== Organic acids and bile acids in faeces of young men who migrated to the Tibetan plateau (Homo sapiens), negative-ion targeted panel ==

Stool was sampled from young adult men who moved from Chengdu to Tibet and lived at 3,500 to 4,500 m, where air pressure and oxygen are low. Faecal extracts were measured with a targeted triple-quadrupole LC-MS/MS method in negative ion mode. The panel covers bile acids, tricarboxylic-acid-cycle and glycolytic intermediates, and phenolic acids produced by gut bacteria.

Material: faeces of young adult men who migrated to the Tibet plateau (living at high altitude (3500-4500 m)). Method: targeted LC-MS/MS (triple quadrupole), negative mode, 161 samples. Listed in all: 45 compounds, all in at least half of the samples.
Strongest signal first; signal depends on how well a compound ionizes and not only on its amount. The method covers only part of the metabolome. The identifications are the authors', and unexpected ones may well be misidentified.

Molecule	Found in
3-Hydroxyphenylpropionic acid or 2-Hydroxy-2-phenylpropanoic acid	161/161
p-Hydroxyphenylpropionic acid	161/161
Deoxycholic acid	161/161
Succinic acid	161/161
Methylmalonic acid	161/161
Malic acid	161/161
Phenyllactic acid	161/161
Azelaic acid	161/161
N-Acetylglutamic acid	161/161
Deoxyinosine	161/161
Glutaric acid	161/161
Cholic acid	161/161
Citric acid	161/161
Isocitric acid	161/161
p-Coumaric acid	161/161
4-Hydroxybenzoic acid	161/161
Caffeic acid	161/161
3-Hydroxybenzoic acid	161/161
Glucose 6-phosphate	161/161
Chenodeoxycholic acid or Ursodeoxycholic acid	161/161
Lithocholic acid	161/161
2-Oxoglutaric acid	161/161
Fructose	161/161
Gluconic acid	161/161
Glucose	161/161
Uridine	161/161
Sebacic acid	161/161
Phenylpyruvic acid	161/161
Glycocholic acid	161/161
Lactic acid	161/161
Malonic acid	161/161
Citramalic acid	161/161
Maleic acid or Fumaric acid	161/161
Docosahexaenoic acid	161/161
4-Hydroxyphenylacetic acid	161/161
Pyruvic acid	161/161
Dihydroxyacetone phosphate	161/161
N-Acetyltryptophan	161/161
Glycochenodeoxycholic acid	161/161
Oxalic acid	160/161
Phenylpropionic acid	161/161
Vanillic acid	161/161
Taurochenodeoxycholic acid or Taurodeoxycholic acid	161/161
Taurocholic acid	161/161
Rosmarinic acid	161/161

Bacterial polyphenol breakdown products such as hydroxyphenylpropionic acids are prominent, along with the secondary bile acid deoxycholic acid. Succinic and malic acids, both intermediates of the tricarboxylic acid cycle and of bacterial fermentation, also rank high. Taurine-conjugated bile acids such as taurocholic acid are near the bottom, as expected once gut bacteria have removed the conjugates.